## NSMCE2 (E3 SUMO-protein ligase NSE2), Homo sapiens

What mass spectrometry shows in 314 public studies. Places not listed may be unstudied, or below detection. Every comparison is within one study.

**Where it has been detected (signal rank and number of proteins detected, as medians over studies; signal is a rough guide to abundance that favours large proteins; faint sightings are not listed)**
head and neck squamous cell carcinoma tumor: rank 320 of 9200 (1 study)
MFM223 and MDA-MB-231 cells: rank 1400 of 6900 (1 study)
SEM cells: rank 2000 of 8100 (1 study)
iPSC-derived dopaminergic neurons: rank 2200 of 8800 (1 study)
iPSC-derived midbrain progenitor cells: rank 2200 of 6700 (1 study)
K029A cells: rank 2500 of 6600 (1 study)
MEL202 R625G-DEG cells: rank 2700 of 7900 (1 study)
SNU-423 cells: rank 2500 of 6600 (1 study)
KBM-7 cells: rank 2700 of 7500 (1 study)
BeWo b30 cells: rank 2100 of 4000 (1 study)
VL-17A cells: rank 2500 of 6100 (1 study)
mammary xenograft tumor (Homo sapiens with Mus musculus): rank 2900 of 8100 (1 study)
OCI-Ly1 cells: rank 2900 of 7900 (1 study)
A549 cells (Homo sapiens with Severe acute respiratory syndrome coronavirus 2): rank 2600 of 6000 (2 studies, 2400 to 2800)
HEK293T cells (Homo sapiens with Severe acute respiratory syndrome coronavirus 2): rank 2500 of 5200 (1 study)
LP-1 cells: rank 3100 of 8100 (1 study)
RC-K8 cells: rank 3100 of 7800 (1 study)
OECM-1 cells: rank 2900 of 6700 (1 study)
1BR3-hTERT cells: rank 3100 of 7400 (1 study)
Hep3B2.1-7 cells: rank 2900 of 6600 (1 study)
HaCaT cells (Homo sapiens with Human alphaherpesvirus 1): rank 2800 of 5800 (1 study)
IMR-90 cells: rank 3400 of 8500 (1 study)
HCT-15 cells: rank 2800 of 5900 (2 studies, 2100 to 3500)
NCI-H1568 cells: rank 3100 of 7200 (1 study)
SNU-C5 cells (Homo sapiens with Escherichia coli): rank 3500 of 9100 (1 study)
AC16 cells (Homo sapiens with Severe acute respiratory syndrome coronavirus 2): rank 2500 of 4400 (1 study)
A549 cells (Homo sapiens with Influenza A virus): rank 3500 of 8600 (3 studies, 3300 to 3800)
ABC-1 cells: rank 2200 of 3300 (1 study)
AMO-1 cells: rank 2800 of 5300 (1 study)
HEK293T cells: rank 3200 of 7000 (19 studies, middle half 2500 to 3900)
hematopoietic stem cells: rank 2300 of 3500 (1 study)
NALM-6 cells: rank 3500 of 8100 (1 study)
embryoid bodies: rank 3300 of 7200 (1 study)
Merkel cell carcinoma xenograft tumor (Homo sapiens with Mus musculus): rank 4100 of 11000 (1 study)
SNU-C5 cells: rank 3500 of 8000 (1 study)
A431 cells: rank 3500 of 8000 (2 studies, 3400 to 3700)
KG-1a cells: rank 3100 of 6000 (1 study)
SK-MEL-147 cells: rank 3500 of 8000 (1 study)
iPSC-derived cardiomyocytes: rank 4200 of 11000 (1 study)
RS4;11 cells: rank 3000 of 5800 (1 study)
MOLT-4 cells: rank 3000 of 5600 (2 studies, 2600 to 3400)
Hs 578T cells: rank 3000 of 5800 (1 study)
MAST109 cells: rank 3700 of 8700 (1 study)
imBMEP-A cells: rank 2400 of 3500 (1 study)
EBC-1 cells: rank 2800 of 5000 (2 studies, 2000 to 3700)
OPM-2 cells: rank 3700 of 8100 (1 study)
KG-1 cells: rank 3200 of 6000 (1 study)
KCNR cells: rank 3800 of 8700 (1 study)
Mast97 cells: rank 3900 of 8700 (1 study)
OCI-AML2 cells: rank 3000 of 5200 (2 studies, 2600 to 3400)
SUM159PT cells: rank 3300 of 6400 (1 study)
T-REx-293 cells: rank 4000 of 8900 (1 study)
lymphoma cell lines: rank 4100 of 9100 (1 study)
OVCAR-8 cells: rank 3500 of 6600 (1 study)
neural progenitor cells: rank 3700 of 7500 (2 studies, 2600 to 4900)
MD55A3 cells: rank 3800 of 7700 (1 study)
U-937 cells: rank 3500 of 6500 (2 studies, 3200 to 3800)
Huh7 cells (Homo sapiens with SARS coronavirus): rank 3500 of 6500 (1 study)
HEL92.1.7 cells: rank 3300 of 5800 (1 study)
1321N1 cells: rank 4500 of 11000 (1 study)
OCI-AML5 cells: rank 3300 of 5900 (1 study)
MCF10A cells: rank 3600 of 6800 (2 studies, 2200 to 5100)
K562 cells: rank 3700 of 7000 (13 studies, middle half 3300 to 4000)
Jurkat cells: rank 3700 of 7100 (8 studies, middle half 3400 to 4300)
A549 cells: rank 3800 of 7500 (11 studies, middle half 3300 to 4300)
JeKo-1 cells: rank 3300 of 5500 (1 study)
SD-1 cells: rank 3400 of 5700 (1 study)
HT-29 cells: rank 4300 of 9100 (3 studies, 2200 to 5300)
A375 cells: rank 4000 of 8000 (5 studies, 1800 to 5400)
SW620 cells: rank 4000 of 7900 (1 study)
N/TERT-1 keratinocytes: rank 3700 of 6900 (1 study)
TIG-3 cells: rank 3700 of 6700 (1 study)
HT-1080 cells: rank 4300 of 8900 (1 study)
HCT116 cells: rank 4000 of 7600 (10 studies, middle half 3800 to 4200)
HFFF-TERT fibroblasts (Homo sapiens with Human betaherpesvirus 5): rank 3800 of 7000 (2 studies, 2500 to 5100)
fibroblasts: rank 4000 of 7600 (1 study)
RH36 cells: rank 3000 of 4300 (1 study)
MCF7 and T47D cells: rank 3900 of 7400 (1 study)
T47D cells: rank 3700 of 6400 (2 studies, 3300 to 4100)
cervical squamous cell carcinoma cells: rank 3700 of 6300 (1 study)
Kasumi-1 cells: rank 3600 of 5900 (1 study)
MCF7 cells: rank 4000 of 7500 (10 studies, middle half 3700 to 4500)
JJN-3 cells: rank 4300 of 8400 (1 study)
THP-1 cells: rank 3700 of 6200 (6 studies, 3000 to 4400)
HEL cells: rank 3500 of 5500 (1 study)
CD4+ T cells: rank 4100 of 7700 (2 studies, 3600 to 4700)
mobilized peripheral blood CD34+ cells: rank 4300 of 8300 (1 study)
SW480 cells: rank 4200 of 7900 (5 studies, 3800 to 5900)
Flp-In T-REx 293 cells: rank 4400 of 8300 (1 study)
BE(2)-C cells: rank 4100 of 7400 (1 study)
Ishikawa cells: rank 4000 of 6800 (1 study)
gastric cancer cell lines: rank 4200 of 7500 (1 study)
KM12L4a cells: rank 3600 of 5600 (1 study)
HUVEC-CS cells: rank 3700 of 5900 (1 study)
LPS141 cells: rank 3900 of 6600 (1 study)
QBI-293 cells: rank 4100 of 7000 (1 study)
colon organoids: rank 4200 of 7500 (1 study)
SCaBER cells: rank 3600 of 5400 (1 study)
MEG-01 cells: rank 4200 of 7400 (1 study)
OCI-AML3 cells: rank 3800 of 6000 (1 study)
peripheral blood mononuclear cells: rank 4000 of 6600 (1 study)
PL-21 cells: rank 3700 of 5700 (1 study)
H460 cells: rank 4000 of 6500 (1 study)
NB4 cells: rank 3800 of 6000 (1 study)
SET-2 cells: rank 3800 of 5900 (1 study)
U2OS cells: rank 4300 of 7600 (7 studies, 2500 to 4900)
induced pluripotent stem cells: rank 4400 of 7900 (7 studies, 3800 to 5200)
NCI-H2030 cells: rank 3900 of 6200 (1 study)
HepG2 cells: rank 4500 of 8200 (9 studies, middle half 4200 to 5200)
leukemic stem/progenitor cells: rank 4400 of 7800 (1 study)
prostate cancer cells: rank 4900 of 9600 (1 study)
Flp-In 293 cells: rank 4400 of 7700 (1 study)
MM.1S cells: rank 4400 of 7600 (2 studies)
UT-7 cells: rank 3800 of 5900 (1 study)
MM6 cells: rank 3900 of 5900 (1 study)
HL-60 cells: rank 3800 of 5600 (2 studies, 3700 to 3900)
pericytes (Homo sapiens with Human immunodeficiency virus 1 with Severe acute respiratory syndrome coronavirus 2): rank 4100 of 6500 (1 study)
CD34+ hematopoietic stem/progenitor cells: rank 4200 of 7000 (1 study)
SIG-M5 cells: rank 3900 of 5800 (1 study)
BT-549 cells: rank 4300 of 7200 (2 studies, 3600 to 5000)
mesenchymal stem cells: rank 4300 of 7200 (2 studies, 3800 to 4800)
SK-MEL-2 cells: rank 4100 of 6600 (1 study)
PANC-1 cells: rank 4600 of 8200 (2 studies, 4500 to 4700)
hESC-derived organoids: rank 4300 of 7200 (1 study)
pericytes (Homo sapiens with Severe acute respiratory syndrome coronavirus 2): rank 4100 of 6500 (1 study)
Mono-Mac-6 cells: rank 4000 of 6000 (1 study)
A549-ACE2 cells: rank 4000 of 6000 (2 studies, 3800 to 4100)
DLD-1 cells: rank 4900 of 9300 (2 studies, 4400 to 5500)
A-498 cells: rank 4400 of 7400 (1 study)
SH-SY5Y cells: rank 4800 of 8600 (8 studies, middle half 4500 to 5100)
A549 cells (Homo sapiens with Human adenovirus C serotype 5): rank 3800 of 5600 (1 study)
fibroblasts (Homo sapiens with human cytomegalovirus): rank 4200 of 6600 (1 study)
HAP1 cells: rank 4300 of 7100 (7 studies, 2800 to 4700)
HaCaT cells: rank 4700 of 8400 (3 studies, 2400 to 6400)
MOLM-13 cells: rank 4500 of 7600 (2 studies, 3800 to 5200)
SKM-1 cells: rank 4000 of 6000 (1 study)
AC16 cells: rank 4200 of 6500 (2 studies, 4100 to 4300)
iPSC-derived neuronal cells: rank 4500 of 7600 (1 study)
RD cells: rank 4600 of 7700 (2 studies, 3500 to 5600)
BLM cells: rank 4600 of 7700 (1 study)
embryonic stem cells: rank 4700 of 8100 (4 studies, 4300 to 5600)
MDA-MB-231 cells: rank 5100 of 9300 (4 studies, 4600 to 5800)
ML-2 cells: rank 4000 of 5800 (1 study)
HEK293 cells: rank 4500 of 7100 (20 studies, middle half 4100 to 4800)
EA.hy926 cells: rank 4700 of 7900 (2 studies, 4200 to 5300)
cultured breast cell line: rank 4400 of 6900 (1 study)
NCI-H1975 cells: rank 4800 of 7900 (1 study)
DAOY cells: rank 4500 of 7000 (1 study)
A549-ACE2 cells (Homo sapiens with Severe acute respiratory syndrome coronavirus 2): rank 4300 of 6300 (1 study)
pericytes: rank 4300 of 6500 (1 study)
induced neurons: rank 4800 of 8100 (2 studies, 3200 to 6500)
KM12C cells: rank 4400 of 6800 (1 study)
NCI-H660 cells: rank 5200 of 9500 (1 study)
colorectal cancer organoids: rank 4300 of 6200 (1 study)
RKO cells: rank 4600 of 7300 (3 studies, 4000 to 4800)
cancer cell lines: rank 4600 of 7300 (1 study)
A2780 cells: rank 4600 of 7300 (1 study)
foreskin fibroblasts: rank 4600 of 7200 (1 study)
KYSE-270 cells: rank 4900 of 8300 (1 study)
LM2 cells: rank 4700 of 7400 (1 study)
SK-MEL-28 cells: rank 5700 of 11000 (1 study)
Calu-3 cells (Homo sapiens with Severe acute respiratory syndrome coronavirus 2): rank 4700 of 7500 (2 studies, 4400 to 5100)
iPSC-derived neural cells: rank 5000 of 8300 (1 study)
Ramos cells: rank 4500 of 6700 (2 studies, 4400 to 4700)
KM12SM cells: rank 4500 of 6700 (1 study)
22Rv1 cells: rank 4500 of 6700 (3 studies, 2800 to 4700)
OV231 cells: rank 4700 of 7200 (1 study)
LS180 cells: rank 5800 of 11000 (1 study)
Huh7 cells: rank 5000 of 7900 (6 studies, 3700 to 6700)
PC-3 cells: rank 4900 of 7500 (4 studies, 2300 to 5600)
liver: rank 4900 of 7500 (2 studies, 4200 to 5500)
microglia: rank 4800 of 7200 (1 study)
AsPC-1 cells: rank 4600 of 6700 (1 study)
Ewing sarcoma cells: rank 4900 of 7300 (1 study)
HMy2.C1R cells: rank 5000 of 7700 (1 study)
293T cells: rank 5000 of 7600 (1 study)
293T cells (Homo sapiens with Severe acute respiratory syndrome coronavirus 2): rank 5000 of 7600 (1 study)
LS1034 cells: rank 5100 of 7900 (1 study)
MIA PaCa-2 cells: rank 4900 of 7300 (2 studies, 4200 to 5600)
MV4-11 cells: rank 5000 of 7700 (2 studies, 4100 to 6000)
MDA-MB-468 cells: rank 6000 of 11000 (1 study)
THP-1 macrophages: rank 4900 of 7100 (1 study)
trophectoderm-like cells: rank 5500 of 8600 (1 study)
T-ALL cells: rank 5100 of 7500 (1 study)
Huh7 cells (Homo sapiens with Severe acute respiratory syndrome coronavirus 2): rank 5100 of 7600 (1 study)
HEK293 Flp-In cells: rank 5400 of 8400 (1 study)
WM239A cells: rank 5000 of 7200 (1 study)
GAMG cells: rank 5100 of 7400 (1 study)
HFFF-TERT fibroblasts (Homo sapiens with human cytomegalovirus): rank 5100 of 7300 (1 study)
LNCaP cells: rank 5700 of 8800 (1 study)
PSN1 cells: rank 5700 of 8900 (1 study)
kidney tubular epithelial cells: rank 5900 of 9200 (1 study)
NCI-H929 cells: rank 5700 of 8500 (1 study)
cultured cancer cells: rank 5700 of 8300 (1 study)
COR-L24 cells: rank 5900 of 8500 (1 study)
D283 Med cells: rank 6500 of 9600 (1 study)
colorectal tumor: rank 6900 of 10000 (1 study)

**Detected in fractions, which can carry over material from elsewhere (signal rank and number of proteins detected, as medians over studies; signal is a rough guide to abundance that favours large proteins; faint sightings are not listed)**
naive pluripotent stem cells, chromatin: rank 1400 of 5600 (1 study)

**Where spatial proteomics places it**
nucleus: U2OS cells, NCI-H1568 cells, NCI-H2009 cells, NCI-H727 cells, Flp-In 293 cells, HEK293 cells
chromatin: U2OS cells, A549 cells
nucleosol: HCC827 cells, MCF7 cells, NCI-H322 cells

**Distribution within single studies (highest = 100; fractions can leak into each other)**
HCC1937 cells 100, HCC1599 cells 87, BT-549 cells 71, MDA-MB-468 cells 62, down to HCC2157 cells 48
HT-29 cells 100, induced pluripotent stem cells 49, RKO cells 43
RS4;11 cells 100, KG-1a cells 99, KG-1 cells 92, U-937 cells 90, down to EOL-1 cells 36
PH5CH hepatocytes 100, Hep3B cells 51, HepG2 cells 47, HuH-6 cells 42, down to PLC/PRF/5 cells 26
LPS141 cells 100, MCF7 cells 90, NCI-H2030 cells 85, A431 cells 83, down to NCI-H1975 cells 42
PH5CH-LTm cells 100, PH5CM-LTb1 cells 92, PH5CH cells 88, Hep3B cells 45, down to PLC/PRF/5 cells 23
fractions of neural stem cells: nucleus 100, whole 35, cytosol 32

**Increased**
term vs second trimester gestation, in extracellular vesicles isolated from human amniotic fluid: 11× (n=6)
Httex1 72Q vs Httex1 16Q, in urea-soluble insoluble fraction of human HEK293 cells transfected with huntingtin exon 1 constructs: 2.8× (n=3)
MLN4924 (2 µM, 24 h) vs DMSO, in human HEK293T cells: 1.9× (n=3)
iPSC 201B7 vs parental dermal fibroblasts, in human induced pluripotent stem cells 201B7 vs human dermal fibroblasts HDF1388 in culture: 3× (n=3)
day 7 of differentiation vs day 0 iPSCs, in human Ff-I01 iPSCs differentiated into hepatocyte-like cells in 2D culture: 1.7× (n=3)
chronic BRAF-inhibitor resistant vs parental, both DMSO-treated, in human K029A melanoma cells: 1.6× (n=3)
large cell neuroendocrine carcinoma vs adenocarcinoma, in early-stage non-small cell lung cancer tumours: 1.3× (n=10)
12 h after enzymatic dissociation vs undissociated monolayer, in human induced pluripotent stem cell-derived retinal pigment epithelium monolayers: 1.3× (n=3)
32 °C vs 37 °C in CPSF6 knockdown cells, in human U-2 OS osteosarcoma cells: 1.5× (n=4)

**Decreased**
6 Gy irradiation (48 h) vs untreated, in PBRM1 knockout cells, in human 1BR3-hTERT immortalized fibroblasts: 1.5× (n=2)
bleomycin (60 ug/mL, 72 h) vs DMSO control, in human A549 lung adenocarcinoma cells: 1.6× (n=5)
EBV infection (2 days) vs uninfected, in primary B cells isolated from human peripheral blood and cultured: 2× (n=3)
EBV infection (4 days) vs uninfected, in primary B cells isolated from human peripheral blood and cultured: 2.5× (n=3)
EBV infection (7 days) vs uninfected, in primary B cells isolated from human peripheral blood and cultured: 2.1× (n=3)
EBV infection (14 days) vs uninfected, in primary B cells isolated from human peripheral blood and cultured: 1.6× (n=3)
C7 (10 µM, 1 h) vs DMSO, both stimulated with bFGF, in human D425 medulloblastoma cells: 1.3× (n=3)
gefitinib-resistant HCC827/GR vs parental HCC827, in human HCC827 lung adenocarcinoma cells: 2.1× (n=3)
auxin-induced UPF1 depletion (24 h) vs DMSO, in human HCT116 cells with auxin-inducible degron-tagged UPF1: 1.6× (n=4)
chronic heat stress 39 °C for 4 days vs 37 °C, wild type, in human HEK293T cells: 1.6× (n=3)
PHD2 and GSTP1 double knockout vs control, in human HT29 colorectal cancer cells: 1.6× (n=3)
replicative senescent vs proliferative, in NP-40-soluble fraction of human IMR90 lung fibroblasts: 2.3× (n=4)
replicative senescent vs proliferative, both ATP-supplemented, in NP-40-soluble fraction of human IMR90 lung fibroblasts: 1.6× (n=4)
replicative senescent vs proliferative, in total lysate of human IMR90 lung fibroblasts: 1.6× (n=4)
Inflachromene (5 days) vs untreated, in proliferative early-passage human IMR90 lung fibroblasts: 1.5× (n=3)
serum starvation (0.01% FBS, 1 day) vs complete medium, in proliferative early-passage human IMR90 lung fibroblasts: 1.6× (n=3)
Ngn2-induced neurons (18 days) vs hiPSCs, in human hiPSC-derived Ngn2-induced neurons vs human hiPSCs: 4.1× (n=2)
day 7 of neuronal induction vs undifferentiated iPSCs, in human iPSC-derived cells carrying doxycycline-inducible NGN2, cultured feeder-free: 1.8× (n=3)
day 14 of neuronal induction vs undifferentiated iPSCs, in human iPSC-derived cells carrying doxycycline-inducible NGN2, cultured feeder-free: 1.8× (n=3)
iPSC-derived endothelial cells (day 21) vs undifferentiated iPSCs, in human iPSC-derived endothelial cells vs human induced pluripotent stem cells: 3.1× (n=3)
day 17 of differentiation vs day 0, in human induced pluripotent stem cells differentiated into keratinocytes in culture: 2.1× (n=5)
day 28 of neuronal differentiation vs undifferentiated iPSCs, in human KOLF2.1J iPSCs differentiated into neurons in culture: 1.9× (n=5)
day 5 vs day 3 of doxycycline-induced NGN3 differentiation, in human NGN3-inducible iPSC-derived neurons (NGN3m line) differentiated in culture: 1.5× (n=3)
day 13 of differentiation vs day 0 iPSCs, in human Ff-I01 iPSCs differentiated into hepatocyte-like cells in 2D culture: 1.7× (n=3)
day 17 of differentiation vs day 0 iPSCs, in human Ff-I01 iPSCs differentiated into hepatocyte-like cells in 2D culture: 4.2× (n=2)
day 21 of differentiation vs day 0 iPSCs, in human Ff-I01 iPSCs differentiated into hepatocyte-like cells in 2D culture: 3.2× (n=3)
differentiation day 3 (72 h) vs proliferating myoblasts (day -1), in immortalized human KM155C25 skeletal muscle satellite cells: 1.5× (n=3)
differentiation day 4 (96 h) vs proliferating myoblasts (day -1), in immortalized human KM155C25 skeletal muscle satellite cells: 1.6× (n=3)
LNCaP prostate cancer cells vs benign RWPE-1 cells, both in MEM, in human LNCaP prostate cancer cells vs human RWPE-1 benign prostate epithelial cells: 2.1× (n=3)
compound T (48 h) vs DMSO, in human LNCaP cells: 1.5× (n=3)
long-term estrogen deprivation vs parental regular medium, in human MCF7 breast cancer cells: 2× (n=3)
palbociclib (7 days) vs DMSO, in serum-containing medium, in human MDA-MB-231 breast cancer cells: 1.7× (n=2)
palbociclib (7 days) vs DMSO, serum-free medium for the last 24 h, in human MDA-MB-231 breast cancer cells: 1.8× (n=3)
radioresistant OE33R vs parental radiosensitive OE33P, in human OE33 oesophageal adenocarcinoma cells: 1.6× (n=4)
sotorasib (5 days) vs DMSO, in human pancreatic ductal adenocarcinoma cells: 4.5× (n=3)
day 59 duct-like organoids vs day 13 pancreatic progenitors, in pancreatic cells differentiated in vitro from human embryonic stem cell line HUES8: 1.6× (n=3)
5 uM brequinar (24 h) vs DMSO, in human PaTu-8988T pancreatic cancer cells: 1.4× (n=3)
PC3 prostate cancer cells vs benign RWPE-1 cells, both in MEM, in human PC3 prostate cancer cells vs human RWPE-1 benign prostate epithelial cells: 1.7× (n=3)
compound T (48 h) vs DMSO, in human PC3 cells: 1.5× (n=3)
palbociclib 6 days vs 2 days, in human RPE1 cells arrested in G1 with palbociclib: 1.5× (n=3)
CTCF degradation by IAA (48 h) vs untreated, in human SEM B-cell acute lymphoblastic leukemia cells carrying an auxin-inducible degron on CTCF: 1.4× (n=3)
FT671 vs DMSO, undifferentiated, in human SH-SY5Y neuroblastoma cells: 1.7× (n=3)
differentiation for 10 days vs undifferentiated, wild type, in human SH-SY5Y neuroblastoma cells: 2.2× (n=3)
VZV infection (48 h) vs uninfected, in human SK-N-BE2 neuroblastoma cells: 1.5× (n=12)
hypoxia vs normoxia, both at pH 6.4, in human SW1222 colorectal cancer cells: 1.6× (n=3)
temozolomide for 6 days vs untreated, in human U251 glioblastoma cells under continuous temozolomide treatment: 2.1× (n=5)
temozolomide for 13 days vs untreated, in human U251 glioblastoma cells under continuous temozolomide treatment: 1.5× (n=5)
aging vs control, in human WI-38 fibroblast cells: 2.5×

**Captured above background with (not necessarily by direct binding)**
full-length RNPS1-UltraID vs NLS-UltraID control, in streptavidin pull-downs of biotinylated proteins from human HEK293 Flp-In T-REx cells expressing Myc-UltraID constructs: quantified only in RNPS1 full-length (n=4)
TRIM24 pull-down vs IgG, in RIME pull-downs from human MCF-7 cells: quantified only in MCF-7 TRIM24 (n=4)
TurboID-TRIM52 pull-down vs TurboID-EGFP pull-down, both untreated, in streptavidin pull-downs of biotinylated proteins from human RKO cells expressing TurboID-TRIM52 vs streptavidin pull-downs of biotinylated proteins from human RKO cells expressing TurboID-EGFP: quantified only in TRIM52 untreated (n=3)
Flag-Tet2CD pull-down vs empty vector pull-down, in anti-FLAG pull-downs from human SW620 colon cancer cells: quantified only in SW620 Tet2CD (n=3, technical repeats)
RNF4-TULIP2 pull-down vs RNF4-TULIP2-ΔGG pull-down, in Ni-NTA pull-downs of RNF4-TULIP2 constructs from human U2OS cells: quantified only in RNF4-TULIP2 (n=2)

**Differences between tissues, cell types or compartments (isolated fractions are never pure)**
nucleus vs cytosol, resting cells, in Homo sapiens CD4+ T cells: 5.3× higher (n=3)
nuclear fraction vs cytoplasmic fraction, in Homo sapiens HEK293F cells: 4.7× higher (n=4)
microsomes vs cell lysate, in human HEK293T cells expressing cleavable epitope-tagged REEP5: 1.5× lower (n=3)
HepG2 cells vs PH5CH hepatocytes, in Homo sapiens: 2.1× lower (n=3)
HLE cells vs PH5CH hepatocytes, in Homo sapiens: 2.5× lower (n=3)
HT-29 cells vs iPSCs, in Homo sapiens: 2.1× higher (n=3)
hiPS cells vs HEK293 cells, both carrying inducible KRAB-dCas9, in Homo sapiens: 5.7× lower (n=3)
nucleus vs whole cell input, in human neural stem cells: 2.8× higher (n=4)
nucleus vs cytosol, in human neural stem cells: 3.1× higher (n=4)

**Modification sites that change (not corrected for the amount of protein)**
K125 acetylation (Q96MF7): MS-275 (3 µM, 24 h) vs untreated, in human HAP1 cells: 1.3× lower (n=3)
S116 phosphorylation (Q96MF7): 30 min anti-IgM stimulation vs unstimulated, both with DMSO solvent, in human BL-2 Burkitt lymphoma cells: 1.6× lower (n=2)
S223 phosphorylation (Q96MF7): differentiated adipocytes (solvent) vs preadipocytes, in differentiated human SGBS adipocytes at day 12 vs human SGBS preadipocytes: quantified only in solvent (n=4)
S7 phosphorylation (Q96MF7): cisplatin for 24 h vs untreated, V5-CT45 cells, in human OVCAR5 ovarian cancer cells: 1.9× lower (n=4)